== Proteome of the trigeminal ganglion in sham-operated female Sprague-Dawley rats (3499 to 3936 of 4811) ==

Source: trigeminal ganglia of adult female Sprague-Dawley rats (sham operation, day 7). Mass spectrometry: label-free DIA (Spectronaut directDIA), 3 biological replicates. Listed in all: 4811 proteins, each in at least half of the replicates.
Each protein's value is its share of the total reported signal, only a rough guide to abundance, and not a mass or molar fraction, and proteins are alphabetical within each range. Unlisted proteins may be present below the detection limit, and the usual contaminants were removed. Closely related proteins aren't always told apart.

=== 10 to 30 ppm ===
A0A8I5YCF3
A0A8I5ZZN6
A0A8I6A583
A0A8I6AD19
Abca9 – ATP binding cassette subfamily A member 9
Abcc4 – ATP-binding cassette subfamily C member 4
Abhd1 – Protein ABHD1
Abtb2 – Ankyrin repeat and BTB/POZ domain-containing protein 2
Acot13 – Acyl-CoA thioesterase 13
Acp2 – Lysosomal acid phosphatase
Adam11 – ADAM metallopeptidase domain 11
Adcy5 – Adenylate cyclase type 5
Adcyap1r1 – ADCYAP receptor type I
Adgrl3 – Adhesion G protein-coupled receptor L3
Adhfe1 – Hydroxyacid-oxoacid transhydrogenase, mitochondrial
Adissp – Adipose-secreted signaling protein
Agfg2 – ArfGAP with FG repeats 2
Aida – Axin interactor, dorsalization associated
Aifm3 – Apoptosis-inducing factor 3
Akt3 – RAC-gamma serine/threonine-protein kinase
Aldh16a1 – Aldehyde dehydrogenase family 16 member A1
Anapc1 – Anaphase-promoting complex subunit 1
Ankh – ANKH inorganic pyrophosphate transport regulator
Ankmy2 – Ankyrin repeat and MYND domain-containing protein 2
Apba1 – Amyloid-beta A4 precursor protein-binding family A member 1
Arap1 – Arf-GAP with Rho-GAP domain, ANK repeat and PH domain-containing protein 1
Arb2a – ARB2 cotranscriptional regulator A
Arfgap2 – ADP-ribosylation factor GTPase-activating protein 2
Arfgef1 – Brefeldin A-inhibited guanine nucleotide-exchange protein 1
Arfip2 – Arfaptin-2
Arhgef37 – Rho guanine nucleotide exchange factor 37
Arhgef40 – Rho guanine nucleotide exchange factor 40
Armc8 – Armadillo repeat-containing protein 8
Atg16l1 – Autophagy-related protein 16-1
Atg4b – Cysteine protease ATG4B
Atg5 – Autophagy protein 5
Atpaf2 – ATP synthase mitochondrial F1 complex assembly factor 2
Atrn – Attractin
Atxn2 – Ataxin 2
Aven – Apoptosis and caspase activation inhibitor
B0BNC9 – Quinone oxidoreductase-like protein 2
Bag1 – BAG family molecular chaperone regulator 1
Bbs2 – Bardet-Biedl syndrome 2 protein homolog
Bcar1 – Breast cancer anti-estrogen resistance protein 1
Bckdk – Branched-chain alpha-ketoacid dehydrogenase kinase
Bcl2l13 – Bcl2-like 13
Becn1 – Beclin-1
Bid – BH3-interacting domain death agonist
Brat1 – Integrator complex assembly factor BRAT1
Bri3bp – Bri3 binding protein
Brk1 – Protein BRICK1
Btbd8 – BTB/POZ domain-containing protein 8
Btd – Biotinidase
C10h17orf75 – Similar to human chromosome 17 open reading frame 75
C1qa – Complement C1q subcomponent subunit A
C1qc – Complement C1q subcomponent subunit C
C2cd2l – C2CD2-like
Ca5b – Carbonic anhydrase 5B, mitochondrial
Camk1 – Calcium/calmodulin-dependent protein kinase type 1
Camlg – Guided entry of tail-anchored proteins factor CAMLG
Carmil1 – Capping protein regulator and myosin 1 linker 1
Caskin2 – Caskin-2
Cbr3 – Carbonyl reductase [NADPH] 3
Cbx1 – Chromobox 1
Ccdc127 – Coiled-coil domain-containing protein 127
Ccny – Cyclin Y
Ccnyl1 – Cyclin Y-like 1
Cd2bp2 – CD2 antigen cytoplasmic tail-binding protein 2
Cd99l2 – CD99 antigen-like protein 2
Cdc34 – Cell division cycle 34, ubiqiutin conjugating enzyme
Cep170b – Centrosomal protein 170B
Cert1 – Ceramide transfer protein
Cisd3 – CDGSH iron sulfur domain 3
Clcn6 – Chloride channel protein
Clmn – Calmin
Clptm1l – Lipid scramblase CLPTM1L
Clybl – Citramalyl-CoA lyase, mitochondrial
Cmtm5 – CKLF-like MARVEL transmembrane domain containing 5
Cndp1 – Beta-Ala-His dipeptidase
Cnnm4 – Metal transporter CNNM4
Cobll1 – Cordon-bleu WH2 repeat protein-like 1
Cog4 – Conserved oligomeric Golgi complex subunit 4
Cog7 – Conserved oligomeric Golgi complex subunit 7
Col5a1 – Collagen alpha-1(V) chain
Commd10 – COMM domain containing 10
Commd3 – COMM domain-containing protein 3
Commd4 – COMM domain containing 4
Commd5 – COMM domain-containing protein 5
Coq3 – Ubiquinone biosynthesis O-methyltransferase, mitochondrial
Coq5 – 2-methoxy-6-polyprenyl-1,4-benzoquinol methylase, mitochondrial
Cpne2 – Copine-2
Cpsf7 – Cleavage and polyadenylation specificity factor subunit 7
Crabp2 – Cellular retinoic acid-binding protein 2
Csnk1e – non-specific serine/threonine protein kinase
Ctc1 – CST complex subunit CTC1
Ctdsp1 – protein-serine/threonine phosphatase
Ctsh – Pro-cathepsin H
Ctsl – Procathepsin L
Ctss – Cathepsin S
Cyb5b – Cytochrome b5 type B
Cyp20a1 – Cytochrome P450 20A1
Cyp2d4 – Cytochrome P450 2D4
Cyp4x1 – Cytochrome P450 4X1
D3ZHQ1
D3ZZ62
Dapk3 – Death-associated protein kinase 3
Dars2 – Aspartate--tRNA ligase, mitochondrial
Ddc – Aromatic-L-amino-acid decarboxylase
Ddo – D-aspartate oxidase
Ddx21 – Nucleolar RNA helicase 2
Ddx43 – RNA helicase
Dennd4b – DENN domain containing 4B
Dhfr – Dihydrofolate reductase
Dhh – Hedgehog protein
Dhodh – Dihydroorotate dehydrogenase (quinone), mitochondrial
Dhrs4 – Dehydrogenase/reductase SDR family member 4
Dhx30 – ATP-dependent RNA helicase DHX30
Dis3 – DIS3 homolog, exosome endoribonuclease and 3'-5' exoribonuclease
Dmwd – DM1 locus, WD repeat containing
Dnajc5 – DnaJ homolog subfamily C member 5
Dnajc9 – DnaJ heat shock protein family (Hsp40) member C9
Dpp9 – dipeptidyl-peptidase IV
Dpt – Dermatopontin
Dstyk – Dual serine/threonine and tyrosine protein kinase
Dtx3 – E3 ubiquitin-protein ligase
Eef1akmt2 – EEF1A lysine methyltransferase 2
Efnb1 – Ephrin-B1
Ehbp1 – EH domain binding protein 1
Eipr1 – EARP and GARP complex-interacting protein 1
Elavl2 – ELAV-like protein 2
Elp5 – Elongator complex protein 5
Enpp2 – Autotaxin
Enpp5 – Ectonucleotide pyrophosphatase/phosphodiesterase family member 5
ENSRNOG00000064720 – Uncharacterized protein
ENSRNOG00000068816 – Large ribosomal subunit protein mL50
Ephx2 – Bifunctional epoxide hydrolase 2
Ercc1 – ERCC excision repair 1, endonuclease non-catalytic subunit
Ergic1 – Endoplasmic reticulum-Golgi intermediate compartment protein
Eri3 – ERI1 exoribonuclease family member 3
Evl – Ena/VASP-like protein
F7F9K9
F9 – Coagulation factor IX
Fads1 – Acyl-CoA (8-3)-desaturase
Fap – Fibroblast activation protein, alpha
Fbxo3 – F-box only protein 3
Fcho2 – F-BAR domain only protein 2
Fhip2a – FHF complex subunit HOOK interacting protein 2A
Fhl3 – Four and a half LIM domains protein 3
Fibp – FGF1 intracellular binding protein
Fip1l1 – Pre-mRNA 3'-end-processing factor FIP1
Fkbp10 – peptidylprolyl isomerase
Fry – FRY microtubule binding protein
G3V6E4
Gaa – Lysosomal alpha-glucosidase
Gab2 – GRB2-associated-binding protein 2
Galnt2 – Polypeptide N-acetylgalactosaminyltransferase
Gap43 – Neuromodulin
Gas7 – Growth arrest specific 7
Gbf1 – Golgi brefeldin A resistant guanine nucleotide exchange factor 1
Ggct – gamma-glutamylcyclotransferase
Gh1 – Somatotropin
Glipr2 – Golgi-associated plant pathogenesis-related protein 1
Grb14 – Growth factor receptor-bound protein 14
Gstm4 – Glutathione S-transferase Mu 4
Gtpbp1 – GTP-binding protein 1
H1-1 – Histone H1.1
Hba-a3 – Hemoglobin alpha, adult chain 3
Hdac6 – Protein deacetylase HDAC6
Hddc3 – Guanosine-3',5'-bis(diphosphate) 3'-pyrophosphohydrolase MESH1
Hdgfl2 – Hepatoma-derived growth factor-related protein 2
Hdhd3 – Haloacid dehalogenase-like hydrolase domain-containing protein 3
Hdhd5 – Haloacid dehalogenase-like hydrolase domain-containing 5
Hecw1 – HECT-type E3 ubiquitin transferase
Hmbs – Porphobilinogen deaminase
Hmgcr – 3-hydroxy-3-methylglutaryl-coenzyme A reductase
Hnrnph2 – Heterogeneous nuclear ribonucleoprotein H2
Hoga1 – 4-hydroxy-2-oxoglutarate aldolase 1
Igf2r – Insulin-like growth factor 2 receptor
Igtp – Interferon gamma induced GTPase
Ilkap – Integrin-linked kinase-associated serine/threonine phosphatase 2C
Inmt – Indolethylamine N-methyltransferase
Inpp5a – Inositol polyphosphate-5-phosphatase A
Inpp5k – Inositol polyphosphate-5-phosphatase K
Ip6k1 – Inositol hexakisphosphate kinase 1
Iqcb1 – IQ calmodulin-binding motif-containing protein 1
Irf2bp2 – Interferon regulatory factor 2 binding protein 2
Irf2bpl – Probable E3 ubiquitin-protein ligase IRF2BPL
Irgm – Immunity-related GTPase family M protein
Itga5 – Integrin subunit alpha 5
Itgb2 – Integrin beta
Itgb8 – Integrin beta
Itpkb – Inositol-trisphosphate 3-kinase B
Itsn2 – Intersectin 2
Jmy – Junction mediating and regulatory protein, p53 cofactor
Kbtbd2 – Kelch repeat and BTB domain containing 2
Kctd10 – BTB/POZ domain-containing adapter for CUL3-mediated RhoA degradation protein 3
Kctd4 – Potassium channel tetramerization domain containing 4
Kgd4 – Alpha-ketoglutarate dehydrogenase subunit 4
Khk – Ketohexokinase
Klhl22 – Kelch-like protein 22
Kndc1 – Kinase non-catalytic C-lobe domain-containing protein 1
Kpna1 – Importin subunit alpha-5
Lgals5 – Galectin-5
Lmod1 – Leiomodin-1
Lpar1 – Lysophosphatidic acid receptor 1
Lpgat1 – Lysophosphatidylglycerol acyltransferase 1
Lpin1 – phosphatidate phosphatase
Lpp – Lipoma-preferred partner homolog
Lrch3 – Leucine rich repeats and calponin homology domain containing 3
Manba – Beta-mannosidase
Map1s – Microtubule-associated protein 1S
Map4k5 – Mitogen-activated protein kinase kinase kinase kinase
Matn2 – Matrilin 2
Matn4 – Matrilin 4
Mboat2 – Membrane-bound glycerophospholipid O-acyltransferase 2
Mepe – Matrix extracellular phosphoglycoprotein
Mertk – Tyrosine-protein kinase Mer
Metap1 – Methionine aminopeptidase
Mfap2 – Microfibril associated protein 2
Mical3 – F-actin monooxygenase
Micall1 – MICAL-like protein 1
Mkrn2 – E3 ubiquitin-protein ligase makorin-2
Mpv17 – Mitochondrial inner membrane protein Mpv17
Mrpl1 – Mitochondrial ribosomal protein L1
Mrpl38 – Large ribosomal subunit protein mL38
Mrpl46 – Large ribosomal subunit protein mL46
Mrps23 – Small ribosomal subunit protein mS23
Mrps25 – Small ribosomal subunit protein mS25
Mrps27 – Small ribosomal subunit protein mS27
Mrps34 – SplA/ryanodine receptor domain and SOCS box containing 3
Msto1 – Protein misato homolog 1
Mycbp2 – E3 ubiquitin-protein ligase MYCBP2
Myh4 – Myosin heavy chain 4
Myo9b – Unconventional myosin-IXb
Naa35 – N-alpha-acetyltransferase 35, NatC auxiliary subunit
Nbeal1 – Neurobeachin-like 1
Ncbp1 – Nuclear cap-binding protein subunit 1
Ncoa7 – Nuclear receptor coactivator 7
Ndel1 – Nuclear distribution protein nudE-like 1
Neu1 – Sialidase-1
Nfix – Nuclear factor 1
Nfu1 – NFU1 iron-sulfur cluster scaffold homolog, mitochondrial
Ngfr – Tumor necrosis factor receptor superfamily member 16
Ninj2 – Ninjurin-2
Nmnat1 – Nicotinamide-nucleotide adenylyltransferase
Npl – N-acetylneuraminate lyase
Nrbp1 – Nuclear receptor-binding protein
Nrxn1 – Neurexin-1
Nt5c3b – 7-methylguanosine phosphate-specific 5'-nucleotidase
Nt5e – 5'-nucleotidase
Nudt11 – Diphosphoinositol polyphosphate phosphohydrolase 3-alpha
Numb – Protein numb homolog
Nup155 – Nuclear pore complex protein Nup155
Nup214 – Nucleoporin 214
Nup88 – Nuclear pore complex protein Nup88
Odr4 – Protein odr-4 homolog
Otud4 – ubiquitinyl hydrolase 1
Pak4 – non-specific serine/threonine protein kinase
Palm3 – Paralemmin 3
Pals1 – Protein PALS1
Pank1 – pantothenate kinase
Pard3 – Partitioning defective 3 homolog
Pars2 – Probable proline--tRNA ligase, mitochondrial
Parvb – Parvin, beta
Pcm1 – Pericentriolar material 1
Pcna – Proliferating cell nuclear antigen
Pde1b – Dual specificity calcium/calmodulin-dependent 3',5'-cyclic nucleotide phosphodiesterase 1B
Pdgfrb – Platelet-derived growth factor receptor beta
Pdp1 – [Pyruvate dehydrogenase [acetyl-transferring]]-phosphatase 1, mitochondrial
Pex5 – Peroxisomal targeting signal 1 receptor
Pgbd5 – PiggyBac transposable element derived 5
Phyhip – Phytanoyl-CoA hydroxylase-interacting protein
Pip4k2b – Phosphatidylinositol 5-phosphate 4-kinase type-2 beta
Plcd3 – Phosphoinositide phospholipase C
Plxna4 – Plexin-A4
Pnpla6 – Patatin-like phospholipase domain containing 6
Pofut1 – GDP-fucose protein O-fucosyltransferase 1
Poldip2 – Polymerase delta-interacting protein 2
Polr2b – DNA-directed RNA polymerase subunit beta
Pon1 – Serum paraoxonase/arylesterase 1
Postn – Periostin
Ppic – Peptidyl-prolyl cis-trans isomerase
Ppip5k2 – Inositol hexakisphosphate and diphosphoinositol-pentakisphosphate kinase
Ppm1g – Protein phosphatase 1G
Ppm1k – Protein phosphatase Mn(2+)-dependent 1K
Ppox – Amine oxidase
Ppp1r1a – Protein phosphatase 1 regulatory subunit 1A
Ppp1r8 – Nuclear inhibitor of protein phosphatase 1
Ppp2r5a – Serine/threonine-protein phosphatase 2A 56 kDa regulatory subunit
Ppp3cc – Serine/threonine-protein phosphatase
Ppp6r3 – Protein phosphatase 6, regulatory subunit 3
Prkab2 – 5'-AMP-activated protein kinase subunit beta-2
Prkcd – Protein kinase C delta type
Prmt3 – Protein arginine N-methyltransferase 3
Prpf4 – U4/U6 small nuclear ribonucleoprotein Prp4
Prrt2 – Proline-rich transmembrane protein 2
Ptar1 – Protein prenyltransferase alpha subunit repeat containing 1
Ptbp2 – Polypyrimidine tract-binding protein 2
Ptbp3 – Polypyrimidine tract-binding protein 3
Ptcd3 – Small ribosomal subunit protein mS39
Ptpn1 – Tyrosine-protein phosphatase non-receptor type 1
Ptpn9 – Tyrosine-protein phosphatase non-receptor type 9
Ptprc – Receptor-type tyrosine-protein phosphatase C
Q6MG12 – Uncharacterized protein C6orf136 homolog
Rab11fip5 – Rab11 family-interacting protein 5
Rab12 – Ras-related protein Rab-12
Rab39a – small monomeric GTPase
Rab3c – Ras-related protein Rab-3C
Rab7b – Ras-related protein Rab-7b
Rae1 – mRNA export factor
Rassf2 – Ras association domain-containing protein 2
Rbks – Ribokinase
Rbm17 – Splicing factor 45
Rbm25l1 – RNA binding motif protein 25-like 1
Rbms1 – RNA-binding motif, single-stranded-interacting protein 1
Recql – ATP-dependent DNA helicase Q1
Reep6 – Receptor expression-enhancing protein 6
Rela – Transcription factor p65
Retreg1 – Reticulophagy regulator 1
Rgs7 – Regulator of G-protein signaling 7
Rhbdf1 – Inactive rhomboid protein 1
Rilpl1 – RILP-like protein 1
Rimoc1 – RAB7A interacting MON1-CCZ1 complex subunit 1
Rmnd1 – Required for meiotic nuclear division 1 homolog
Rnase4 – Ribonuclease 4
Rnf114 – E3 ubiquitin-protein ligase RNF114
Rnf214 – Ring finger protein 214
Romo1 – Reactive oxygen species modulator 1
Rpl21 – Large ribosomal subunit protein eL21
Rprd1b – Regulation of nuclear pre-mRNA domain-containing protein
Rps6ka1 – Ribosomal protein S6 kinase alpha-1
Rps6ka2 – non-specific serine/threonine protein kinase
S1pr1 – Sphingosine 1-phosphate receptor 1
Samhd1 – Deoxynucleoside triphosphate triphosphohydrolase SAMHD1
Sart3 – Spliceosome associated factor 3, U4/U6 recycling protein
Scyl1 – N-terminal kinase-like protein
Scyl2 – SCY1-like protein 2
Sdf2l1 – Stromal cell-derived factor 2-like 1
Sec16a – Protein transport protein sec16
Sec23b – Protein transport protein SEC23
Serpina3m – Serine protease inhibitor A3M
Sh3gl3 – Endophilin-A3
Slc13a3 – Na(+)/dicarboxylate cotransporter 3
Slc22a17 – Solute carrier family 22 member 17
Slc25a51 – Mitochondrial nicotinamide adenine dinucleotide transporter SLC25A51
Slc2a3 – Solute carrier family 2, facilitated glucose transporter member 3
Slc33a1 – Acetyl-coenzyme A transporter 1
Slc4a3 – Anion exchange protein 3
Slc5a3 – Sodium/myo-inositol cotransporter
Slc9a1 – Sodium/hydrogen exchanger 1
Slc9a6 – Sodium/hydrogen exchanger 6
Smarcc2 – SWI/SNF related, matrix associated, actin dependent regulator of chromatin, subfamily c, member 2
Smarce1 – SWI/SNF-related matrix-associated actin-dependent regulator of chromatin subfamily E member 1
Smchd1 – Structural maintenance of chromosomes flexible hinge domain containing 1
Smyd3 – Histone-lysine N-methyltransferase SMYD3
Smyd5 – Protein-lysine N-trimethyltransferase SMYD5
Snrnp40 – U5 small nuclear ribonucleoprotein 40 kDa protein
Snu13 – NHP2-like protein 1
Snx14 – Sorting nexin 14
Sox10 – Transcription factor SOX-10
Specc1l – Cytospin-A
Spryd4 – SPRY domain-containing protein 4
Sptlc1 – Serine palmitoyltransferase 1
Srp19 – Signal recognition particle 19 kDa protein
Srpk2 – non-specific serine/threonine protein kinase
Srxn1 – Sulfiredoxin-1
Ssbp1 – Single-stranded DNA-binding protein, mitochondrial
Ssu72 – RNA polymerase II subunit A C-terminal domain phosphatase SSU72
Stab1 – Stabilin 1
Stag1 – Cohesin subunit SA
Stat6 – Signal transducer and activator of transcription
Stmn3 – Stathmin-3
Ston1 – Stonin-1
Stx16 – Syntaxin 16
Stx18 – Syntaxin-18
Sult1a1 – Sulfotransferase 1A1
Synj2bp – Synaptojanin-2-binding protein
Syt1 – Synaptotagmin-1
Syt7 – Synaptotagmin-7
Tab3 – TGF-beta activated kinase 1 (MAP3K7) binding protein 3
Taco1 – Translational activator of cytochrome c oxidase 1
Tars3 – threonine--tRNA ligase
Tbc1d23 – TBC1 domain family member 23
Tbc1d5 – TBC1 domain family member 5
Tbrg4 – FAST kinase domain-containing protein 4
Tctn2 – Tectonic-2
Tdrd7 – Tudor domain-containing protein 7
Tex2 – Testis expressed 2
Timm21 – Mitochondrial import inner membrane translocase subunit Tim21
Tmcc2 – Transmembrane and coiled-coil domain family 2
Tmco4 – Transmembrane and coiled-coil domain-containing protein 4
Tmem117 – Transmembrane protein 117
Tmem47 – Transmembrane protein 47
Tmpo – Solute carrier family 25 member 3
Tmprss5 – Transmembrane serine protease 5
Tra2b – Transformer-2 protein homolog beta
Tram1 – Translocating chain-associated membrane protein
Trim67 – Tripartite motif-containing 67
Triobp – TRIO and F-actin binding protein
Trpv2 – Transient receptor potential cation channel subfamily V member 2
Tstd3 – Thiosulfate sulfurtransferase like domain containing 3
Ttyh2 – Protein tweety homolog
Tuba8 – Tubulin alpha-8 chain
Tut7 – RNA uridylyltransferase
Ubqln4 – Ubiquilin-4
Ubr2 – E3 ubiquitin-protein ligase
Ubr3 – E3 ubiquitin-protein ligase
Ubxn4 – UBX domain-containing protein 4
Ufsp2 – Ufm1-specific protease 2
Uprt – Uracil phosphoribosyltransferase homolog
Uros – Uroporphyrinogen III synthase
Use1 – Vesicle transport protein USE1
Usp10 – Ubiquitin carboxyl-terminal hydrolase 10
Usp24 – ubiquitinyl hydrolase 1
Usp39 – Ubiquitin carboxyl-terminal hydrolase 39
Usp46 – Ubiquitin carboxyl-terminal hydrolase 46
Usp54 – ubiquitinyl hydrolase 1
Vav3 – Vav guanine nucleotide exchange factor 3
Vhl – von Hippel-Lindau disease tumor suppressor
Vipas39 – Spermatogenesis-defective protein 39 homolog
Vps13d – Vacuolar protein sorting 13 homolog D
Vps33a – Vacuolar protein sorting-associated protein 33A
Vps41 – Vacuolar protein sorting-associated protein 41 homolog
Wars2 – tryptophan--tRNA ligase
Wdfy2 – WD repeat and FYVE domain containing 2
Wdr37 – WD repeat-containing protein 37
Wdr6 – tRNA (34-2'-O)-methyltransferase regulator WDR6
Wfs1 – Wolframin ER transmembrane glycoprotein
Xpnpep3 – Xaa-Pro aminopeptidase 3
Xpo5 – Exportin-5
Ythdf3 – YTH domain-containing family protein
Zbtb20 – Zinc finger and BTB domain containing 20
Zc2hc1a – Zinc finger C2HC domain-containing protein 1A
Zer1 – Protein zer-1 homolog
Zfyve19 – Zinc finger FYVE-type containing 19
Zranb2 – Zinc finger Ran-binding domain-containing protein 2
Zwint – Outer kinetochore KNL1 complex subunit ZWINT
Zyg11b – Zyg-11 family member B, cell cycle regulator